# 2,7-anhydro-N-acetylneuraminate hydratase (nanY) in Escherichia coli

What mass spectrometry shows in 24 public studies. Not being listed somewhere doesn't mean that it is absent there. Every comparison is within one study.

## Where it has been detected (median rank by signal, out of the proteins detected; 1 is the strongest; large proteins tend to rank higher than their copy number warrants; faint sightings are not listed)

• cultured cells (Escherichia coli with Escherichia phage hildybeyeler): #1100 of 2400 (1 study)
• cultured cells: #1100 of 2200 (19 studies, middle half 870 to 1200)
• cultured cells (Escherichia coli with Escherichia virus T7): #1400 of 2700 (1 study)

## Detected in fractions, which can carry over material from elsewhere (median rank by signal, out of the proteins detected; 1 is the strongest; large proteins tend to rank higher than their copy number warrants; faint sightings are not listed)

• cultured cells, insoluble fraction: #300 of 1100 (1 study)

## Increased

• Escherichia coli MG1655 cells grown in LB | dnaKJ deletion vs wild type | 14x (n=2)
• Escherichia coli MG1655 cells grown in LB | dnaKJ and lon deletion vs wild type | 3x (n=2)
• soluble fraction of E. coli delta metC cells grown in minimal medium to stationary phase | Resc4 expression vs natural metC expression | 1.6x (n=3)

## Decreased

• Escherichia coli K-12 MG1655 cells grown in MOPS glucose minimal medium | fur deletion vs wild type, anaerobic growth | 2.3x (n=3)
• Escherichia coli K-12 cells growing in LB | 90 min outgrowth vs stationary phase (0 min) | 5.6x (n=2)
• Escherichia coli BW25113 cells grown anaerobically in LB with nitrate | tusA deletion vs wild type | 4.7x (n=3)
• Escherichia coli BW25113 cells grown anaerobically in LB with nitrate | mnmA deletion vs wild type | 3x (n=3)